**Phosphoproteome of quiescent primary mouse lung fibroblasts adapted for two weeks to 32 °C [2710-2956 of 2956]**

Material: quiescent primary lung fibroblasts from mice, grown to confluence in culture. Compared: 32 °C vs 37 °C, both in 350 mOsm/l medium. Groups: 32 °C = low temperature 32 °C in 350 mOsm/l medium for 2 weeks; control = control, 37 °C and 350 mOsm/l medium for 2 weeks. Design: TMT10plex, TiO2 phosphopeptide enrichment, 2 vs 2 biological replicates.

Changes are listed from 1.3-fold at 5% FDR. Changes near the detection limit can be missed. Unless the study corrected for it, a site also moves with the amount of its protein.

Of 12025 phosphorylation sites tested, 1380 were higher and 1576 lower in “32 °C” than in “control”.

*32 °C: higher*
Serine/threonine-protein kinase ULK1 (Ulk1 S622) [O70405]: 1.3-fold, 2/2 agree, q=0.04; Stromal membrane-associated protein 2 (Smap2 S216) [Q7TN29]: 1.3-fold, 2/2 agree, q=0.04; Exosome complex component RRP46 (Exosc5 S23) [Q9CRA8]: 1.3-fold, 2/2 agree, q=0.03; Deoxynucleoside triphosphate triphosphohydrolase SAMHD1 (Samhd1 S49) [Q60710]: 1.3-fold, 2/2 agree, q=0.04; Phosphatidylinositol-3,5-bisphosphate 3-phosphatase MTMR2 (Mtmr2 S58) [Q9Z2D1]: 1.3-fold, 2/2 agree, q=0.03; Complement component receptor 1-like protein (Cr1l S477) [Q64735]: 1.3-fold, 2/2 agree, q=0.03; SWI/SNF complex subunit SMARCC2 (Smarcc2 S283) [Q6PDG5]: 1.3-fold, 2/2 agree, q=0.03; Mutated in colorectal cancers (Mcc S179) [G3UW40]: 1.3-fold, 2/2 agree, q=0.04; Serine/arginine repetitive matrix protein 2 (Srrm2 T2021) [Q8BTI8]: 1.3-fold, 2/2 agree, q=0.05; Ankyrin-2 (Ank2 S846) [Q8C8R3]: 1.3-fold, 2/2 agree, q=0.03; RIKEN cDNA 2900026A02 gene (2900026A02Rik S880) [A0A1B0GR85]: 1.3-fold, 2/2 agree, q=0.04; U4/U6.U5 tri-snRNP-associated protein 1 (Sart1 S112) [Q9Z315]: 1.3-fold, 2/2 agree, q=0.04; Protein virilizer homolog (Virma S138) [A2AIV2]: 1.3-fold, 2/2 agree, q=0.04; Arf-GAP with SH3 domain, ANK repeat and PH domain-containing protein 1 (Asap1 S732) [Q9QWY8]: 1.3-fold, 2/2 agree, q=0.04; Vinexin (Sorbs3 S459) [Q9R1Z8]: 1.3-fold, 2/2 agree, q=0.05; Nexilin (Nexn S98) [Q7TPW1]: 1.3-fold, 2/2 agree, q=0.04; Tight junction protein ZO-2 (Tjp2 S378) [Q9Z0U1]: 1.3-fold, 2/2 agree, q=0.03; THO complex subunit 2 (Thoc2 S1219) [B1AZI6]: 1.3-fold, 2/2 agree, q=0.04; FK506-binding protein 15 (Fkbp15 S1091) [Q6P9Q6]: 1.3-fold, 2/2 agree, q=0.03; Synaptopodin-2 (Synpo2 S719) [Q91YE8]: 1.3-fold, 2/2 agree, q=0.04; WD repeat and FYVE domain-containing protein 3 (Wdfy3 S2474) [Q6VNB8]: 1.3-fold, 2/2 agree, q=0.04; Zinc finger and SCAN domain-containing protein 21 (Zscan21 S285) [Q07231]: 1.3-fold, 2/2 agree, q=0.05; Rho guanine nucleotide exchange factor 40 (Arhgef40 S1485) [Q3UPH7]: 1.3-fold, 2/2 agree, q=0.04.
Protein FAM219A (Fam219a S87) [Q9D772]: 1.3-fold, 2/2 agree, q=0.04; Choline-phosphate cytidylyltransferase A (Pcyt1a S323) [P49586]: 1.3-fold, 2/2 agree, q=0.04; Tyrosine-protein phosphatase non-receptor type 13 (Ptpn13 S2059) [Q64512]: 1.3-fold, 2/2 agree, q=0.03.

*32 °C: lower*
Unconventional myosin-IXb (Myo9b S1371) [Q9QY06]: 1.4-fold, 2/2 agree, q=0.02; LEM domain-containing protein 2 (Lemd2 S507) [Q6DVA0]: 1.4-fold, 2/2 agree, q=0.04; Glyceraldehyde-3-phosphate dehydrogenase (GAPDH T235) [D2KHZ9]: 1.4-fold, 2/2 agree, q=0.05; Extended synaptotagmin-2 (Esyt2 S667) [Q3TZZ7]: 1.4-fold, 2/2 agree, q=0.04; Protein HEG homolog 1 (Heg1 S1275) [E9Q7X6]: 1.4-fold, 2/2 agree, q=0.04; Myosin phosphatase Rho-interacting protein (Mprip S252) [P97434]: 1.4-fold, 2/2 agree, q=0.04; Vimentin (Vim S34) [P20152]: 1.4-fold, 2/2 agree, q=0.04; Inactive tyrosine-protein kinase PEAK1 (Peak1 S1000) [Q69Z38]: 1.4-fold, 2/2 agree, q=0.05; Splicing factor 3B subunit 2 (Sf3b2 S292) [Q3UJB0]: 1.4-fold, 2/2 agree, q=0.04; Elongation factor 1-gamma (Eef1g S298) [Q9D8N0]: 1.4-fold, 2/2 agree, q=0.04.
BCL2/adenovirus E1B 19 kDa protein-interacting protein 3 (Bnip3 S79) [O55003]: 1.4-fold, 2/2 agree, q=0.03; Ashwin (Q922M7 T197): 1.4-fold, 2/2 agree, q=0.02; Centrosomal protein of 170 kDa (Cep170 S1407) [Q6A065]: 1.4-fold, 2/2 agree, q=0.03; Formin-binding protein 1-like (Fnbp1l S295) [Q8K012]: 1.4-fold, 2/2 agree, q=0.03; BRCA1-A complex subunit RAP80 (Uimc1 S665) [Q5U5Q9]: 1.4-fold, 2/2 agree, q=0.02; Prelamin-A/C (Lmna S533) [P48678]: 1.4-fold, 2/2 agree, q=0.04; Anaphase-promoting complex subunit 4 (Anapc4 S779) [Q91W96]: 1.4-fold, 2/2 agree, q=0.03; THO complex subunit 2 (Thoc2 S1516) [B1AZI6]: 1.4-fold, 2/2 agree, q=0.04; Protein polybromo-1 (Pbrm1 S39) [Q8BSQ9]: 1.4-fold, 2/2 agree, q=0.03; Centrosomal protein of 170 kDa (Cep170 S358) [Q6A065]: 1.4-fold, 2/2 agree, q=0.03.
Protein Shroom1 (Shroom1 S293) [Q5SX79]: 1.4-fold, 2/2 agree, q=0.04; Lysine-specific demethylase 2A (Kdm2a S28) [P59997]: 1.4-fold, 2/2 agree, q=0.02; Rho guanine nucleotide exchange factor 5 (Arhgef5 S953) [E9Q7D5]: 1.4-fold, 2/2 agree, q=0.03; Signal-induced proliferation-associated 1-like protein 1 (Sipa1l1 S1611) [Q8C0T5]: 1.4-fold, 2/2 agree, q=0.03; Leucine-rich repeat-containing protein 40 (Lrrc40 S37) [Q9CRC8]: 1.4-fold, 2/2 agree, q=0.05; Zinc finger CCHC domain-containing protein 9 (Zcchc9 S53) [Q8R1J3]: 1.4-fold, 2/2 agree, q=0.04; RELT-like protein 1 (Rell1 S158 and/or S162) [Q8K2J7]: 1.4-fold, 2/2 agree, q=0.02; Apoptotic chromatin condensation inducer in the nucleus (Acin1 S413 and/or T417) [Q9JIX8]: 1.4-fold, 2/2 agree, q=0.02; Filamin-binding LIM protein 1 (Fblim1 S193) [Q71FD7]: 1.4-fold, 2/2 agree, q=0.02; E3 ubiquitin-protein ligase NEDD4 (Nedd4 S543) [P46935]: 1.4-fold, 2/2 agree, q=0.05.
Structural maintenance of chromosomes protein 1A (Smc1a S957) [Q9CU62]: 1.4-fold, 2/2 agree, q=0.02; Activating transcription factor 7-interacting protein 1 (Atf7ip S593) [Q7TT18]: 1.4-fold, 2/2 agree, q=0.04; Sorbin and SH3 domain-containing protein 1 (Sorbs1 S62) [Q62417]: 1.4-fold, 2/2 agree, q=0.04; Ashwin (Q922M7 S189): 1.4-fold, 2/2 agree, q=0.02; ADP-ribosylation factor-like protein 6-interacting protein 4 (Arl6ip4 S140) [Q9JM93]: 1.4-fold, 2/2 agree, q=0.02; SH2/SH3 adapter protein Nck1 (Nck1 S313) [Q99M51]: 1.4-fold, 2/2 agree, q=0.04; Non-specific serine/threonine protein kinase (Cdc42bpb S1661) [Q7TT50]: 1.4-fold, 2/2 agree, q=0.03; Neuron navigator 3 (Nav3 S275) [Q80TN7]: 1.4-fold, 2/2 agree, q=0.02; Speckle targeted PIP5K1A-regulated poly(A) polymerase (Tut1 S672) [Q8R3F9]: 1.4-fold, 2/2 agree, q=0.04; TSC22 domain family protein 2 (Tsc22d2 S587) [E9Q7M2]: 1.4-fold, 2/2 agree, q=0.03.
CDK5 and ABL1 enzyme substrate 2 (Cables2 S183 and/or S200) [Q8K3M5]: 1.4-fold, 2/2 agree, q=0.04; UV radiation resistance-associated protein (Uvrag S549) [Q8K245]: 1.4-fold, 2/2 agree, q=0.03; Moesin (Msn S576) [P26041]: 1.4-fold, 2/2 agree, q=0.03; Eukaryotic translation initiation factor 4B (Eif4b S597) [Q8BGD9]: 1.4-fold, 2/2 agree, q=0.04; E3 SUMO-protein ligase RanBP2 (Ranbp2 T2341) [Q9ERU9]: 1.4-fold, 2/2 agree, q=0.03; Leucine-rich repeat flightless-interacting protein 1 (Lrrfip1 S302) [Q3UZ39]: 1.4-fold, 2/2 agree, q=0.03; Fructose-bisphosphate aldolase (Aldoa S39) [P05064]: 1.4-fold, 2/2 agree, q=0.02; Protein DEK (Dek S247 and/or S248 and/or S255) [Q7TNV0]: 1.4-fold, 2/2 agree, q=0.02; Nuclear cap-binding protein subunit 1 (Ncbp1 S22) [Q3UYV9]: 1.4-fold, 2/2 agree, q=0.05; Phosphatidylinositide phosphatase SAC2 (Inpp5f S123) [Q8CDA1]: 1.4-fold, 2/2 agree, q=0.03.
Starch-binding domain-containing protein 1 (Stbd1 S223) [Q8C7E7]: 1.4-fold, 2/2 agree, q=0.05; Arginine-glutamic acid dipeptide repeats protein (Rere S656) [Q80TZ9]: 1.4-fold, 2/2 agree, q=0.02; F-actin-uncapping protein LRRC16A (Carmil1 S1103) [Q6EDY6]: 1.4-fold, 2/2 agree, q=0.03; DNA topoisomerase 2-alpha (Top2a S1328) [Q01320]: 1.4-fold, 2/2 agree, q=0.03; Nicotinamide phosphoribosyltransferase (Nampt S472) [Q99KQ4]: 1.4-fold, 2/2 agree, q=0.03; Chromosome alignment-maintaining phosphoprotein 1 (Champ1 S405) [A0A140T8S5]: 1.4-fold, 2/2 agree, q=0.03; Tight junction protein 1 (Tjp1 S175) [P39447]: 1.4-fold, 2/2 agree, q=0.05; Swi5-dependent recombination DNA repair protein 1 homolog (Sfr1 S71) [Q8BP27]: 1.4-fold, 2/2 agree, q=0.02; Microtubule-associated protein 1B (Map1b S1151) [P14873]: 1.4-fold, 2/2 agree, q=0.02; Brain acid soluble protein 1 (Basp1 S54) [Q91XV3]: 1.4-fold, 2/2 agree, q=0.02.
60S ribosomal export protein NMD3 (Nmd3 T470) [Q99L48]: 1.4-fold, 2/2 agree, q=0.04; Reticulon-4 (Rtn4 T430) [Q99P72]: 1.4-fold, 2/2 agree, q=0.04; BAG family molecular chaperone regulator 3 (Bag3 S404) [Q9JLV1]: 1.4-fold, 2/2 agree, q=0.04; Transcriptional regulator ATRX (Atrx S92) [Q61687]: 1.4-fold, 2/2 agree, q=0.02; Caldesmon 1 (Cald1 S728) [E9QA15]: 1.4-fold, 2/2 agree, q=0.04; Junction-mediating and -regulatory protein (Jmy S94) [Q9QXM1]: 1.4-fold, 2/2 agree, q=0.03; R3hdm1 protein (R3hdm1 S973) [B9EHE8]: 1.4-fold, 2/2 agree, q=0.03; Phosphoglycerate kinase 1 (Pgk1 S203) [P09411]: 1.4-fold, 2/2 agree, q=0.03; Cytoplasmic dynein 1 intermediate chain 2 (Dync1i2 T154) [O88487]: 1.4-fold, 2/2 agree, q=0.02; Nuclear-interacting partner of ALK (Zc3hc1 S328) [Q80YV2]: 1.4-fold, 2/2 agree, q=0.04.
Cullin-associated NEDD8-dissociated protein 1 (Cand1 S558) [Q6ZQ38]: 1.4-fold, 2/2 agree, q=0.02; mRNA cap guanine-N(7) methyltransferase (Rnmt S82) [Q9D0L8]: 1.4-fold, 2/2 agree, q=0.03; Dystrobrevin (Dtnb T468) [O70585]: 1.4-fold, 2/2 agree, q=0.05; G1/S-specific cyclin-D2 (Ccnd2 T280) [P30280]: 1.4-fold, 2/2 agree, q=0.03; Inositol-trisphosphate 3-kinase A (Itpka S20) [Q8R071]: 1.4-fold, 2/2 agree, q=0.03; Dynamin-1-like protein (Dnm1l S616) [Q8K1M6]: 1.4-fold, 2/2 agree, q=0.03; Tubby-related protein 3 (Tulp3 S65) [O88413]: 1.4-fold, 2/2 agree, q=0.04; Serine and arginine-rich splicing factor 11 (Srsf11 S217) [F6RDI8]: 1.4-fold, 2/2 agree, q=0.02; tRNA methyltransferase 10 homolog C (Trmt10c S69) [Q3UFY8]: 1.4-fold, 2/2 agree, q=0.04; SRSF protein kinase 1 (Srpk1 S309) [O70551]: 1.4-fold, 2/2 agree, q=0.03.
Multidrug resistance-associated protein 1 (Abcc1 S884) [O35379]: 1.4-fold, 2/2 agree, q=0.03; Citrate synthase, mitochondrial (Cs S226) [Q9CZU6]: 1.4-fold, 2/2 agree, q=0.03; Signal-induced proliferation-associated 1-like protein 1 (Sipa1l1 S1564) [Q8C0T5]: 1.4-fold, 2/2 agree, q=0.02; Protein phosphatase 1 regulatory subunit 12C (Ppp1r12c S431) [Q3UMT1]: 1.4-fold, 2/2 agree, q=0.04; WD repeat-containing protein 3 (Wdr3 S252) [Q8BHB4]: 1.4-fold, 2/2 agree, q=0.05; Ras association (RalGDS/AF-6) and pleckstrin homology domains 1 (Raph1 S211) [F2Z3U3]: 1.4-fold, 2/2 agree, q=0.03; G-protein-signaling modulator 3 (Gpsm3 S34) [Q3U1Z5]: 1.4-fold, 2/2 agree, q=0.03; Protein Shroom2 (Shroom2 S676) [A2ALU4]: 1.4-fold, 2/2 agree, q=0.04; Serine/threonine-protein kinase SIK1 (Sik1 S577) [Q60670]: 1.4-fold, 2/2 agree, q=0.04; RNA-binding protein 8A (Rbm8a S42) [Q9CWZ3]: 1.4-fold, 2/2 agree, q=0.03.
N-alpha-acetyltransferase 15, NatA auxiliary subunit (Naa15 S588) [Q80UM3]: 1.4-fold, 2/2 agree, q=0.05; UBX domain-containing protein 7 (Ubxn7 S258) [Q6P5G6]: 1.4-fold, 2/2 agree, q=0.04; U2 small nuclear ribonucleoprotein auxiliary factor 35 kDa subunit-related protein 2 (Zrsr2 S387) [Q62377]: 1.4-fold, 2/2 agree, q=0.03; Histone deacetylase complex subunit SAP30 (Sap30 S131) [O88574]: 1.4-fold, 2/2 agree, q=0.03; Golgi-specific brefeldin A-resistance guanine nucleotide exchange factor 1 (Gbf1 S1791) [Q6DFZ1]: 1.4-fold, 2/2 agree, q=0.04; Importin subunit alpha-5 (Kpna1 S244) [Q60960]: 1.4-fold, 2/2 agree, q=0.02; Ankyrin repeat and SAM domain-containing protein 1A (Anks1 S882) [A0A3B2WAQ7]: 1.4-fold, 2/2 agree, q=0.03; Tumor protein D52 (Tpd52 S175) [Q62393]: 1.4-fold, 2/2 agree, q=0.05; Microtubule-associated protein 1B (Map1b S1778) [P14873]: 1.4-fold, 2/2 agree, q=0.03; cGMP-inhibited 3',5'-cyclic phosphodiesterase B (Pde3b S273 and/or S281) [Q61409]: 1.4-fold, 2/2 agree, q=0.05.
Inositol-3-phosphate synthase 1 (Isyna1 S524) [Q9JHU9]: 1.4-fold, 2/2 agree, q=0.03; ATP-dependent RNA helicase DDX50 (Ddx50 S85) [Q99MJ9]: 1.4-fold, 2/2 agree, q=0.04; RNA-binding protein with multiple splicing (Rbpms T12) [Q9WVB0]: 1.4-fold, 2/2 agree, q=0.03; ATP-dependent RNA helicase DDX51 (Ddx51 S432) [Q6P9R1]: 1.4-fold, 2/2 agree, q=0.03; U4/U6.U5 tri-snRNP-associated protein 1 (Sart1 S392) [Q9Z315]: 1.4-fold, 2/2 agree, q=0.04; Osteopontin (Spp1 Y166) [P10923]: 1.4-fold, 2/2 agree, q=0.03; Mitochondrial antiviral-signaling protein (Mavs S152) [Q8VCF0]: 1.4-fold, 2/2 agree, q=0.03; Small ribosomal subunit protein bS1m (Mrps28 S72) [Q9CY16]: 1.4-fold, 2/2 agree, q=0.03; Nucleophosmin (Npm1 S10) [Q61937]: 1.4-fold, 2/2 agree, q=0.02; Protein ITPRID2 (Itprid2 S738) [Q922B9]: 1.4-fold, 2/2 agree, q=0.02.
Serrate RNA effector molecule homolog (Srrt S492) [Q99MR6]: 1.4-fold, 2/2 agree, q=0.02; Signal-induced proliferation-associated 1-like protein 1 (Sipa1l1 S1687) [Q8C0T5]: 1.4-fold, 2/2 agree, q=0.03; Cyclin-dependent kinase 17 (Cdk17 S137) [Q8K0D0]: 1.4-fold, 2/2 agree, q=0.03; AT-rich interactive domain-containing protein 1A (Arid1a S1610) [A2BH40]: 1.4-fold, 2/2 agree, q=0.03; Nucleoporin NUP35 (Nup35 T307) [Q8R4R6]: 1.4-fold, 2/2 agree, q=0.02; Striated muscle-specific serine/threonine-protein kinase (Speg S2288) [Q62407]: 1.4-fold, 2/2 agree, q=0.02; Sorting nexin-17 (Snx17 S409) [Q8BVL3]: 1.4-fold, 2/2 agree, q=0.04; Protein LAP2 (Erbb2ip S1125) [B2RUK2]: 1.4-fold, 2/2 agree, q=0.03; Non-specific protein-tyrosine kinase (Abl2 S822) [Q4JIM5]: 1.4-fold, 2/2 agree, q=0.04; Gamma-adducin (Add3 T668) [Q9QYB5]: 1.4-fold, 2/2 agree, q=0.02.
PC4 and SFRS1-interacting protein (Psip1 S205) [Q99JF8]: 1.4-fold, 2/2 agree, q=0.04; Centrosomal protein of 170 kDa protein B (Cep170b S653) [Q80U49]: 1.4-fold, 2/2 agree, q=0.04; Sarcoplasmic/endoplasmic reticulum calcium ATPase 2 (Atp2a2 S661) [O55143]: 1.4-fold, 2/2 agree, q=0.04; Striated muscle-specific serine/threonine-protein kinase (Speg S2182) [Q62407]: 1.4-fold, 2/2 agree, q=0.03; Phospholipid transfer protein C2CD2L (C2cd2l S613) [Q80X80]: 1.4-fold, 2/2 agree, q=0.03; Phosphatase and actin regulator 4 (Phactr4 S457) [Q501J7]: 1.4-fold, 2/2 agree, q=0.04; Pumilio homolog 1 (Pum1 T112) [Q80U78]: 1.3-fold, 2/2 agree, q=0.04; Nucleolar RNA helicase 2 (Ddx21 S245) [Q9JIK5]: 1.3-fold, 2/2 agree, q=0.02; Rho GDP-dissociation inhibitor 1 (Arhgdia S34) [Q99PT1]: 1.3-fold, 2/2 agree, q=0.03; Centrosomal protein of 170 kDa protein B (Cep170b S1122) [Q80U49]: 1.3-fold, 2/2 agree, q=0.04.
NSFL1 cofactor p47 (Nsfl1c S140) [Q9CZ44]: 1.3-fold, 2/2 agree, q=0.04; U2 small nuclear ribonucleoprotein auxiliary factor 35 kDa subunit-related protein 2 (Zrsr2 S389) [Q62377]: 1.3-fold, 2/2 agree, q=0.03; Cyclin-dependent kinase inhibitor 1B (Cdkn1b S178) [P46414]: 1.3-fold, 2/2 agree, q=0.05; Insulin receptor substrate 2 (Irs2 T1091) [P81122]: 1.3-fold, 2/2 agree, q=0.05; [F-actin]-monooxygenase MICAL3 (Mical3 S1187) [Q8CJ19]: 1.3-fold, 2/2 agree, q=0.04; Extended synaptotagmin-2 (Esyt2 S682) [Q3TZZ7]: 1.3-fold, 2/2 agree, q=0.03; Oxysterol-binding protein 1 (Osbp S236) [Q3B7Z2]: 1.3-fold, 2/2 agree, q=0.02; Thyroid hormone receptor-associated protein 3 (Thrap3 S572) [Q569Z6]: 1.3-fold, 2/2 agree, q=0.03; DNA topoisomerase 2-alpha (Top2a S1333) [Q01320]: 1.3-fold, 2/2 agree, q=0.03; Protein ITPRID2 (Itprid2 S90) [Q922B9]: 1.3-fold, 2/2 agree, q=0.03.
GRAM domain-containing protein 3 (Gramd3 S58) [Q9D2W5]: 1.3-fold, 2/2 agree, q=0.04; Chromosome alignment-maintaining phosphoprotein 1 (Champ1 S617) [A0A140T8S5]: 1.3-fold, 2/2 agree, q=0.03; Gamma-adducin (Add3 S681) [Q9QYB5]: 1.3-fold, 2/2 agree, q=0.03; Insulin receptor substrate 2 (Irs2 S590) [P81122]: 1.3-fold, 2/2 agree, q=0.03; Zinc finger protein 609 (Znf609 S577) [Q8BZ47]: 1.3-fold, 2/2 agree, q=0.03; Heterogeneous nuclear ribonucleoprotein U-like protein 2 (Hnrnpul2 S166) [Q00PI9]: 1.3-fold, 2/2 agree, q=0.02; Histone deacetylase complex subunit SAP30 (Sap30 S138) [O88574]: 1.3-fold, 2/2 agree, q=0.04; Zinc finger protein 609 (Znf609 S575) [Q8BZ47]: 1.3-fold, 2/2 agree, q=0.02; Small nuclear ribonucleoprotein F (Snrpf S2) [P62307]: 1.3-fold, 2/2 agree, q=0.04; Reticulon-4 (Rtn4 S838) [Q99P72]: 1.3-fold, 2/2 agree, q=0.02.
GRB10-interacting GYF protein 1 (Gigyf1 S24) [Q99MR1]: 1.3-fold, 2/2 agree, q=0.03; CLIP-associating protein 2 (Clasp2 S535) [Q8BRT1]: 1.3-fold, 2/2 agree, q=0.04; Osteopontin (Spp1 T170) [P10923]: 1.3-fold, 2/2 agree, q=0.03; Zinc finger protein 609 (Znf609 S579) [Q8BZ47]: 1.3-fold, 2/2 agree, q=0.03; Serine/threonine-protein kinase N2 (Pkn2 S305) [Q8BWW9]: 1.3-fold, 2/2 agree, q=0.05; Oxysterol-binding protein 1 (Osbp S383) [Q3B7Z2]: 1.3-fold, 2/2 agree, q=0.03; Nestin (Nes S731) [Q6P5H2]: 1.3-fold, 2/2 agree, q=0.04; High mobility group protein HMGI-C (Hmga2 S101) [P52927]: 1.3-fold, 2/2 agree, q=0.02; Inositol 1,4,5-trisphosphate-gated calcium channel ITPR3 (Itpr3 S1832) [P70227]: 1.3-fold, 2/2 agree, q=0.04; Peroxisomal biogenesis factor 19 (Pex19 S35) [Q8VCI5]: 1.3-fold, 2/2 agree, q=0.03.
Deubiquitinase MYSM1 (Mysm1 S330 and/or S332) [Q69Z66]: 1.3-fold, 2/2 agree, q=0.04; Signal-induced proliferation-associated 1-like protein 1 (Sipa1l1 S193) [Q8C0T5]: 1.3-fold, 2/2 agree, q=0.02; Probable RNA polymerase II nuclear localization protein SLC7A6OS (Slc7a6os S273) [Q7TPE5]: 1.3-fold, 2/2 agree, q=0.05; Lysine-specific demethylase 2B (Kdm2b S991) [Q6P1G2]: 1.3-fold, 2/2 agree, q=0.04; Protein Shroom1 (Shroom1 T11) [Q5SX79]: 1.3-fold, 2/2 agree, q=0.05; Girdin (Ccdc88a S1417) [Q5SNZ0]: 1.3-fold, 2/2 agree, q=0.03; La-related protein 1 (Larp1 S525) [Q6ZQ58]: 1.3-fold, 2/2 agree, q=0.03; Transport and Golgi organization protein 1 homolog (Mia3 S537) [Q8BI84]: 1.3-fold, 2/2 agree, q=0.05; Zinc finger protein 687 (Znf687 S351) [Q9D2D7]: 1.3-fold, 2/2 agree, q=0.05; Cytoplasmic tRNA 2-thiolation protein 1 (Ctu1 S416) [Q99J10]: 1.3-fold, 2/2 agree, q=0.03.
E3 ubiquitin-protein ligase TRIM56 (Trim56 T413) [Q80VI1]: 1.3-fold, 2/2 agree, q=0.05; Large ribosomal subunit protein P2 (Rplp2 S86) [P99027]: 1.3-fold, 2/2 agree, q=0.04; Protein transport protein Sec16A (Sec16a S1342) [E9QAT4]: 1.3-fold, 2/2 agree, q=0.03; KAT8 regulatory NSL complex subunit 1 (Kansl1 S249) [Q80TG1]: 1.3-fold, 2/2 agree, q=0.05; Serine/arginine repetitive matrix protein 2 (Srrm2 S924) [Q8BTI8]: 1.3-fold, 2/2 agree, q=0.05; Tensin-1 (Tns1 Y1558) [E9Q0S6]: 1.3-fold, 2/2 agree, q=0.05; Insulin receptor substrate 2 (Irs2 S556) [P81122]: 1.3-fold, 2/2 agree, q=0.05; Exocyst complex component 7 (Exoc7 S250) [O35250]: 1.3-fold, 2/2 agree, q=0.04; Caldesmon 1 (Cald1 S495) [E9QA15]: 1.3-fold, 2/2 agree, q=0.03; Protein Wiz (Wiz S1550) [O88286]: 1.3-fold, 2/2 agree, q=0.03.
Microtubule-associated protein 1B (Map1b S614) [P14873]: 1.3-fold, 2/2 agree, q=0.03; SERPINE1 mRNA-binding protein 1 (Serbp1 S329) [Q9CY58]: 1.3-fold, 2/2 agree, q=0.03; DENN domain containing 4A (Dennd4a S1586) [E9Q8V6]: 1.3-fold, 2/2 agree, q=0.05; Mutated in colorectal cancers (Mcc S184) [G3UW40]: 1.3-fold, 2/2 agree, q=0.04; Protein transport protein Sec16A (Sec16a S1238 and/or S1242) [E9QAT4]: 1.3-fold, 2/2 agree, q=0.04; Deubiquitinating protein VCIP135 (Vcpip1 S1196) [Q8CDG3]: 1.3-fold, 2/2 agree, q=0.03; NAD kinase (Nadk S64) [P58058]: 1.3-fold, 2/2 agree, q=0.05; RNA-binding protein 15 (Rbm15 S782) [Q0VBL3]: 1.3-fold, 2/2 agree, q=0.04; Polycomb protein Suz12 (Suz12 S585) [Q80U70]: 1.3-fold, 2/2 agree, q=0.04; Ankyrin-3 (Ank3 S1883) [G5E8K5]: 1.3-fold, 2/2 agree, q=0.04.
Protocadherin 7 (Pcdh7 S1185) [A0A0A6YY83]: 1.3-fold, 2/2 agree, q=0.03; Prelamin-A/C (Lmna S390) [P48678]: 1.3-fold, 2/2 agree, q=0.04; Vigilin (Hdlbp S31) [Q8VDJ3]: 1.3-fold, 2/2 agree, q=0.04; Ahnak2 S1526 [F7DBB3]: 1.3-fold, 2/2 agree, q=0.04; Coxsackievirus and adenovirus receptor homolog (Cxadr S323) [P97792]: 1.3-fold, 2/2 agree, q=0.04; RNA-binding protein 14 (Rbm14 T206) [Q8C2Q3]: 1.3-fold, 2/2 agree, q=0.03; Serine/arginine repetitive matrix protein 2 (Srrm2 S775) [Q8BTI8]: 1.3-fold, 2/2 agree, q=0.05; DnaJ homolog subfamily A member 3, mitochondrial (Dnaja3 S398) [Q99M87]: 1.3-fold, 2/2 agree, q=0.03; Serine/threonine-protein phosphatase 4 regulatory subunit 3A (Ppp4r3a S685) [Q6P2K6]: 1.3-fold, 2/2 agree, q=0.03; Serine/arginine repetitive matrix protein 2 (Srrm2 S2224) [Q8BTI8]: 1.3-fold, 2/2 agree, q=0.03.
Protein phosphatase 1 regulatory subunit 12C (Ppp1r12c S403) [Q3UMT1]: 1.3-fold, 2/2 agree, q=0.03; Transcriptional coactivator YAP1 (Yap1 S149) [P46938]: 1.3-fold, 2/2 agree, q=0.03; Cyclin-dependent kinase 16 (Cdk16 T111) [Q04735]: 1.3-fold, 2/2 agree, q=0.05; Serine/arginine repetitive matrix protein 2 (Srrm2 S1287) [Q8BTI8]: 1.3-fold, 2/2 agree, q=0.05; Alpha-1-syntrophin (Snta1 S194) [Q61234]: 1.3-fold, 2/2 agree, q=0.04; Serine/threonine-protein kinase ULK1 (Ulk1 S477 and/or S479) [O70405]: 1.3-fold, 2/2 agree, q=0.04; Splicing regulator ARVCF (Arvcf S205) [P98203]: 1.3-fold, 2/2 agree, q=0.05; Nuclear factor 1 (Nfix S265 and/or T267) [P70257]: 1.3-fold, 2/2 agree, q=0.04; Scaffold attachment factor B2 (Safb2 S95) [Q80YR5]: 1.3-fold, 2/2 agree, q=0.05; Tyrosine-protein phosphatase non-receptor type 13 (Ptpn13 S1002) [Q64512]: 1.3-fold, 2/2 agree, q=0.04.
SERPINE1 mRNA-binding protein 1 (Serbp1 S337) [Q9CY58]: 1.3-fold, 2/2 agree, q=0.05; Myristoylated alanine-rich C-kinase substrate (Marcks T143) [P26645]: 1.3-fold, 2/2 agree, q=0.03; Serine/arginine repetitive matrix protein 2 (Srrm2 S821 and/or T839) [Q8BTI8]: 1.3-fold, 2/2 agree, q=0.03; Ras-related protein Rab-11B (Rab11b S78) [P46638]: 1.3-fold, 2/2 agree, q=0.04; Gem-associated protein 5 (Gemin5 S1410) [Q8BX17]: 1.3-fold, 2/2 agree, q=0.04; Glycogen [starch] synthase, muscle (Gys1 S641) [Q9Z1E4]: 1.3-fold, 2/2 agree, q=0.04; Centrosomal protein of 170 kDa protein B (Cep170b S360) [Q80U49]: 1.3-fold, 2/2 agree, q=0.04; Sentrin-specific protease 1 (Senp1 S157) [P59110]: 1.3-fold, 2/2 agree, q=0.03; Paralemmin-1 (Palm S157) [Q9Z0P4]: 1.3-fold, 2/2 agree, q=0.05; Serine/arginine repetitive matrix protein 2 (Srrm2 S1497) [Q8BTI8]: 1.3-fold, 2/2 agree, q=0.05.
RNA binding motif protein, X-linked-like-1 (Rbmxl1 S88) [Q91VM5]: 1.3-fold, 2/2 agree, q=0.04.